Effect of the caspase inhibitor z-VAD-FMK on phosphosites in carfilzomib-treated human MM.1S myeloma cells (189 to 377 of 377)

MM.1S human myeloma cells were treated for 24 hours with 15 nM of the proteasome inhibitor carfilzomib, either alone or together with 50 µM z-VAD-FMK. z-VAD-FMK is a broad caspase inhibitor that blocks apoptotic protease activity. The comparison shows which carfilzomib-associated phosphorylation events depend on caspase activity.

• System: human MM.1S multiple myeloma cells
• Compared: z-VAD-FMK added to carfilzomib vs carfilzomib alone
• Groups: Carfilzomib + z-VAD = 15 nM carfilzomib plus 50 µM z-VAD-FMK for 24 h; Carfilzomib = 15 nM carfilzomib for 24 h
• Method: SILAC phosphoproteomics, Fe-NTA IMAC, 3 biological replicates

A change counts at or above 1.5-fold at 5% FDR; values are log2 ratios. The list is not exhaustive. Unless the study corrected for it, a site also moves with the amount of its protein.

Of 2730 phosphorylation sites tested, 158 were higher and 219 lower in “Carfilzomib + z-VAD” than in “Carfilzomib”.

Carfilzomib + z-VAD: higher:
• KIDINS220 S1555, Kinase D-interacting substrate of 220 kDa [Q9ULH0] — +1.0
• H1-5 T11, Histone H1.5 [P16401] — +1.0
• U2SURP S67, U2 snRNP-associated SURP motif-containing protein [O15042] — +1.0
• SCRIB S423, Protein scribble homolog [A0A0G2JMS7] — +1.0
• TMF1 S199, TATA element modulatory factor [P82094] — +1.0
• C2CD5 S643, C2 domain-containing protein 5 [Q86YS7] — +1.0
• RANBP2 S1509, E3 SUMO-protein ligase RanBP2 [P49792] — +1.0
• ENSA S109, Alpha-endosulfine [O43768] — +1.0
• IQGAP2 S16, Ras GTPase-activating-like protein IQGAP2 [Q13576] — +1.0
• PLEC S1435, Plectin [Q15149] — +1.0
• STMN1 S25, Stathmin [P16949] — +1.0
• ANK3 S1459, Ankyrin-3 [Q12955] — +1.0
• EIF5B S137, Eukaryotic translation initiation factor 5B [O60841] — +1.0
• REPS1 S143, RalBP1-associated Eps domain-containing protein 1 [Q96D71] — +1.0
• SEC14L1 T234, SEC14-like protein 1 [Q92503] — +1.0
• MYO9B T1271, Unconventional myosin-IXb [Q13459] — +0.9
• MDC1 S1775, Mediator of DNA damage checkpoint protein 1 [Q14676] — +0.9
• PBXIP1 S43, Pre-B-cell leukemia transcription factor-interacting protein 1 [Q96AQ6] — +0.9
• SELPLG T393, P-selectin glycoprotein ligand 1 [Q14242] — +0.9
• SPINDOC S148 and/or S152, Spindlin interactor and repressor of chromatin-binding protein [Q9BUA3] — +0.9
• ITPR3 S1832, Inositol 1,4,5-trisphosphate-gated calcium channel ITPR3 [Q14573] — +0.9
• COPA S402, Coatomer subunit alpha [P53621] — +0.9
• LARP4B S498, La-related protein 4B [Q92615] — +0.9
• MCM3 S711, DNA replication licensing factor MCM3 [P25205] — +0.9
• IRAG2 S363, Inositol 1,4,5-triphosphate receptor associated 2 [Q12912] — +0.9
• RNF25 S450, E3 ubiquitin-protein ligase RNF25 [Q96BH1] — +0.9
• ESAM S359, Endothelial cell-selective adhesion molecule [Q96AP7] — +0.9
• PALM2AKAP2 S624, PALM2-AKAP2 fusion protein [Q9Y2D5] — +0.9
• ZC3H11A S290, Zinc finger CCCH domain-containing protein 11A [O75152] — +0.9
• SRSF11 S207, Serine/arginine-rich splicing factor 11 [Q05519] — +0.9
• STMN1 S38, Stathmin [P16949] — +0.9
• TP53BP2 S480, Apoptosis-stimulating of p53 protein 2 [Q13625] — +0.8
• NMT1 S47, Glycylpeptide N-tetradecanoyltransferase 1 [P30419] — +0.8
• TNS3 S776, Tensin-3 [Q68CZ2] — +0.8
• WIPF1 S340, WAS/WASL-interacting protein family member 1 [O43516] — +0.8
• FCHO1 S372, F-BAR domain only protein 1 [O14526] — +0.8
• KDM2A T713 and/or S718, Lysine-specific demethylase 2A [Q9Y2K7] — +0.8
• BIN2 T478, Bridging integrator 2 [Q9UBW5] — +0.8
• DDX17 S64, Probable ATP-dependent RNA helicase DDX17 [Q92841] — +0.8
• SCAF11 S796, Protein SCAF11 [Q99590] — +0.8
• EHBP1L1 S310, EH domain-binding protein 1-like protein 1 [Q8N3D4] — +0.8
• LIMD1 S277, LIM domain-containing protein 1 [Q9UGP4] — +0.8
• BOD1L1 S1077, Biorientation of chromosomes in cell division protein 1-like 1 [Q8NFC6] — +0.8
• TRA2A S236, Transformer-2 protein homolog alpha [Q13595] — +0.8
• DPYSL2 T509, Dihydropyrimidinase-related protein 2 [Q16555] — +0.8
• NCOA3 S857, Nuclear receptor coactivator 3 [Q9Y6Q9] — +0.8
• JUN S243, Transcription factor Jun [P05412] — +0.8
• PRRC2A S1219, Protein PRRC2A [P48634] — +0.8
• CARMIL1 T916, F-actin-uncapping protein LRRC16A [Q5VZK9] — +0.8
• SCML2 S590, Sex comb on midleg-like protein 2 [Q9UQR0] — +0.8
• NHERF1 S280, Na(+)/H(+) exchange regulatory cofactor NHE-RF1 [O14745] — +0.8
• MYBBP1A S11, Myb-binding protein 1A [Q9BQG0] — +0.8
• EPS15L1 S229, Epidermal growth factor receptor substrate 15-like 1 [Q9UBC2] — +0.8
• C2orf49 S189, Ashwin [Q9BVC5] — +0.8
• ZC3H4 S1104, Zinc finger CCCH domain-containing protein 4 [Q9UPT8] — +0.8
• SASH3 S42, SAM and SH3 domain-containing protein 3 [O75995] — +0.7
• SRRM1 S775, Serine/arginine repetitive matrix protein 1 [Q8IYB3] — +0.7
• RPS28 S23, Small ribosomal subunit protein eS28 [P62857] — +0.7
• RANBP2 S2804, E3 SUMO-protein ligase RanBP2 [P49792] — +0.7
• STIM1 S521, Stromal interaction molecule 1 [Q13586] — +0.7
• ARHGAP45 S99, Rho GTPase-activating protein 45 [Q92619] — +0.7
• DNM1L S616, Dynamin-1-like protein [O00429] — +0.7
• BIN2 S259, Bridging integrator 2 [Q9UBW5] — +0.7
• VIM S55, Vimentin [P08670] — +0.6

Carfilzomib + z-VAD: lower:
• TAF7 S171, Transcription initiation factor TFIID subunit 7 [Q15545] — -1.3
• SRRM1 S431, Serine/arginine repetitive matrix protein 1 [Q8IYB3] — -1.3
• PTPN7 T66, Tyrosine-protein phosphatase non-receptor type 7 [P35236] — -1.3
• NOP58 S514, Nucleolar protein 58 [Q9Y2X3] — -1.3
• HDGFL2 S370, Hepatoma-derived growth factor-related protein 2 [Q7Z4V5] — -1.3
• HDGFL2 S369, Hepatoma-derived growth factor-related protein 2 [Q7Z4V5] — -1.3
• DKC1 S453, H/ACA ribonucleoprotein complex subunit DKC1 [O60832] — -1.3
• GPS1 S474, COP9 signalosome complex subunit 1 [Q13098] — -1.3
• CAMLG S148, Guided entry of tail-anchored proteins factor CAMLG [P49069] — -1.3
• RIC8A S436, Synembryn-A [Q9NPQ8] — -1.3
• SON S1076, Protein SON [P18583] — -1.2
• GATAD2A S100, Transcriptional repressor p66-alpha [Q86YP4] — -1.2
• UBN1 S493, Ubinuclein-1 [Q9NPG3] — -1.2
• RRM2 S20, Ribonucleoside-diphosphate reductase subunit M2 [P31350] — -1.2
• BIN2 S395, Bridging integrator 2 [Q9UBW5] — -1.2
• CDK1 Y15, Cyclin-dependent kinase 1 [P06493] — -1.2
• PML S403, Protein PML [P29590] — -1.2
• HDGF S133, Hepatoma-derived growth factor [P51858] — -1.2
• ARHGAP4 S906, Rho GTPase-activating protein 4 [P98171] — -1.2
• LARP7 S299, La-related protein 7 [Q4G0J3] — -1.2
• STT3B S498, Dolichyl-diphosphooligosaccharide--protein glycosyltransferase subunit STT3B [Q8TCJ2] — -1.2
• MAP3K2 S239, Mitogen-activated protein kinase kinase kinase 2 [Q9Y2U5] — -1.1
• SRRM1 S769, Serine/arginine repetitive matrix protein 1 [Q8IYB3] — -1.1
• ABI1 S231, Abl interactor 1 [Q8IZP0] — -1.1
• ATXN2L S424, Ataxin-2-like protein [Q8WWM7] — -1.1
• LARP7 S300, La-related protein 7 [Q4G0J3] — -1.1
• MKI67 S584, Proliferation marker protein Ki-67 [P46013] — -1.1
• PRPF3 S619, U4/U6 small nuclear ribonucleoprotein Prp3 [O43395] — -1.1
• DCP1B S283, mRNA-decapping enzyme 1B [Q8IZD4] — -1.1
• ARID3A S101, AT-rich interactive domain-containing protein 3A [Q99856] — -1.0
• SRRM2 T903 and/or S908, Serine/arginine repetitive matrix protein 2 [Q9UQ35] — -1.0
• LIME1 S74, Lck-interacting transmembrane adapter 1 [Q9H400] — -1.0
• HDGF S132, Hepatoma-derived growth factor [P51858] — -1.0
• DNAJC5 S10, DnaJ homolog subfamily C member 5 [Q9H3Z4] — -1.0
• SRRM1 S465, Serine/arginine repetitive matrix protein 1 [Q8IYB3] — -1.0
• STT3B S499, Dolichyl-diphosphooligosaccharide--protein glycosyltransferase subunit STT3B [Q8TCJ2] — -1.0
• RPRD2 T723, Regulation of nuclear pre-mRNA domain-containing protein 2 [Q5VT52] — -1.0
• ZFAND5 S48, AN1-type zinc finger protein 5 [O76080] — -1.0
• RPL14 S139, Large ribosomal subunit protein eL14 [P50914] — -1.0
• EIF4ENIF1 S564, Eukaryotic translation initiation factor 4E transporter [Q9NRA8] — -1.0
• SUDS3 S234, Sin3 histone deacetylase corepressor complex component SDS3 [Q9H7L9] — -1.0
• ERGIC2 S11, Endoplasmic reticulum-Golgi intermediate compartment protein 2 [Q96RQ1] — -1.0
• DSTN S3, Destrin [P60981] — -1.0
• ISCU S14, Iron-sulfur cluster assembly enzyme ISCU, mitochondrial [Q9H1K1] — -1.0
• ADSL S9, Adenylosuccinate lyase [P30566] — -0.9
• HNRNPM S575, Heterogeneous nuclear ribonucleoprotein M [P52272] — -0.9
• TMCC3 S242, Transmembrane and coiled-coil domain protein 3 [Q9ULS5] — -0.9
• PHRF1 S1124, PHD and RING finger domain-containing protein 1 [Q9P1Y6] — -0.9
• SRRM1 S597, Serine/arginine repetitive matrix protein 1 [Q8IYB3] — -0.9
• CTPS1 S562, CTP synthase 1 [P17812] — -0.9
• LIG3 S912, DNA ligase 3 [P49916] — -0.9
• H1-3 S2, Histone H1.3 [P16402] — -0.9
• SRSF11 T325, Serine/arginine-rich splicing factor 11 [Q05519] — -0.9
• SRSF3 S108, Serine/arginine-rich splicing factor 3 [P84103] — -0.9
• H1-5 S18, Histone H1.5 [P16401] — -0.9
• PKP2 S251, Plakophilin-2 [Q99959] — -0.9
• RBM39 S136, RNA-binding protein 39 [Q14498] — -0.9
• NUP93 S767, Nuclear pore complex protein Nup93 [Q8N1F7] — -0.9
• PKP2 S154, Plakophilin-2 [Q99959] — -0.9
• FUNDC2 S151, FUN14 domain-containing protein 2 [Q9BWH2] — -0.9
• PDS5B S1283, Sister chromatid cohesion protein PDS5 homolog B [Q9NTI5] — -0.9
• H3C1 T81, Histone H3.1 [P68431] — -0.9
• RNPS1 S266, RNA-binding protein with serine-rich domain 1 [Q15287] — -0.9
• TOP2A S1213, DNA topoisomerase 2-alpha [P11388] — -0.8
• PLCL2 T584, Inactive phospholipase C-like protein 2 [Q9UPR0] — -0.8
• PCYT1A S329, Choline-phosphate cytidylyltransferase A [P49585] — -0.8
• LMO7 S1510, LIM domain only protein 7 [Q8WWI1] — -0.8
• SRRM2 T1844, Serine/arginine repetitive matrix protein 2 [Q9UQ35] — -0.8
• MSN T558, Moesin [P26038] — -0.8
• CHD4 S1535, Chromodomain-helicase-DNA-binding protein 4 [Q14839] — -0.8
• DNMT1 S954, DNA (cytosine-5)-methyltransferase 1 [P26358] — -0.8
• SRRM2 S1842, Serine/arginine repetitive matrix protein 2 [Q9UQ35] — -0.8
• MCM4 S3, DNA replication licensing factor MCM4 [P33991] — -0.8
• TNKS1BP1 S672, 182 kDa tankyrase-1-binding protein [Q9C0C2] — -0.8
• PRKAR2A S99, cAMP-dependent protein kinase type II-alpha regulatory subunit [P13861] — -0.8
• SMARCA2 S1572, Probable global transcription activator SNF2L2 [P51531] — -0.8
• PPIP5K2 S38, Inositol hexakisphosphate and diphosphoinositol-pentakisphosphate kinase 2 [O43314] — -0.8
• RPTOR S863, Regulatory-associated protein of mTOR [Q8N122] — -0.8
• RPL18A S71, 60S ribosomal protein L18a [Q02543] — -0.8
• KIF21B S1149, Kinesin-like protein KIF21B [O75037] — -0.8
• NSUN4 S206, 5-cytosine rRNA methyltransferase NSUN4 [Q96CB9] — -0.8
• SAP130 S875, Histone deacetylase complex subunit SAP130 [Q9H0E3] — -0.8
• SRRM2 S2100, Serine/arginine repetitive matrix protein 2 [Q9UQ35] — -0.8
• H1-10 S2, Histone H1.10 [Q92522] — -0.8
• EZR T567, Ezrin [P15311] — -0.8
• RBM12B S638, RNA-binding protein 12B [Q8IXT5] — -0.8
• SRSF2 S26, Serine/arginine-rich splicing factor 2 [Q01130] — -0.8
• SEPTIN1 S211, Septin-1 [Q8WYJ6] — -0.8
• VDAC2 S115, Voltage-dependent anion-selective channel protein 2 [P45880] — -0.7
• PHIP S1281 and/or S1283, PH-interacting protein [Q8WWQ0] — -0.7
• UTP18 S210, U3 small nucleolar RNA-associated protein 18 homolog [Q9Y5J1] — -0.7
• CD2BP2 S195, CD2 antigen cytoplasmic tail-binding protein 2 [O95400] — -0.7
• SRRM2 T2104, Serine/arginine repetitive matrix protein 2 [Q9UQ35] — -0.7
• SRRM2 S2102, Serine/arginine repetitive matrix protein 2 [Q9UQ35] — -0.7
• RALY S135, RNA-binding protein Raly [Q9UKM9] — -0.7
• H1-10 S31, Histone H1.10 [Q92522] — -0.7
• TCOF1 S1378, Treacle protein [Q13428] — -0.7
• RCSD1 S116, CapZ-interacting protein [Q6JBY9] — -0.7
• H1-2 S2, Histone H1.2 [P16403] — -0.7
• CCNY S326, Cyclin-Y [Q8ND76] — -0.7
• PHC3 S263, Polyhomeotic-like protein 3 [Q8NDX5] — -0.7
• TPR S2155, Nucleoprotein TPR [P12270] — -0.7
• WDR43 S77, WD repeat-containing protein 43 [Q15061] — -0.7
• SH3KBP1 S183, SH3 domain-containing kinase-binding protein 1 [Q96B97] — -0.7
• RNPS1 S251, RNA-binding protein with serine-rich domain 1 [Q15287] — -0.7
• OGFR S315, Opioid growth factor receptor [Q9NZT2] — -0.7
• SRRM2 S1923 and/or S1925, Serine/arginine repetitive matrix protein 2 [Q9UQ35] — -0.7
• SRRM2 T2397, Serine/arginine repetitive matrix protein 2 [Q9UQ35] — -0.7
• SRRM2 S1600, Serine/arginine repetitive matrix protein 2 [Q9UQ35] — -0.7
• ESYT1 S1034, Extended synaptotagmin-1 [Q9BSJ8] — -0.7
• BCLAF1 S658, Bcl-2-associated transcription factor 1 [Q9NYF8] — -0.7
• SNIP1 S52, Smad nuclear-interacting protein 1 [Q8TAD8] — -0.7
• TPI1 S21, Triosephosphate isomerase [P60174] — -0.7
• PAXBP1 S557 and/or S558, PAX3- and PAX7-binding protein 1 [Q9Y5B6] — -0.7
• SRRM2 S1691, Serine/arginine repetitive matrix protein 2 [Q9UQ35] — -0.7
• SRRM2 S2398, Serine/arginine repetitive matrix protein 2 [Q9UQ35] — -0.7
• SRRM1 S549 and/or S551, Serine/arginine repetitive matrix protein 1 [Q8IYB3] — -0.7
• SNIP1 S54, Smad nuclear-interacting protein 1 [Q8TAD8] — -0.7
• DDX23 S14, Probable ATP-dependent RNA helicase DDX23 [Q9BUQ8] — -0.7
• H1-5 S2, Histone H1.5 [P16401] — -0.7
• YTHDC1 S424, YTH domain-containing protein 1 [Q96MU7] — -0.6
• RBM14 S582, RNA-binding protein 14 [Q96PK6] — -0.6
• SRRM2 S1601, Serine/arginine repetitive matrix protein 2 [Q9UQ35] — -0.6
• SRRM1 S260, Serine/arginine repetitive matrix protein 1 [Q8IYB3] — -0.6
• PNN S443, Pinin [Q9H307] — -0.6